## SM 18:1;O2/23:1

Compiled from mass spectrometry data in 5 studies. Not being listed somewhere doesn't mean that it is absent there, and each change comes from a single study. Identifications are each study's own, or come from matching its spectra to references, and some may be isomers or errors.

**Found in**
- bone (Homo sapiens)	1 study
- superior frontal white matter (Homo sapiens)	1 study
- superior parietal white matter (Homo sapiens)	1 study
- temporal cortex (Brodmann area 38) (Homo sapiens)	1 study
- spinal cord (Mus musculus)	1 study

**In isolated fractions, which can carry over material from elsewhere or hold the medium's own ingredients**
- frontal cortex, extracellular vesicles (Homo sapiens)	1 study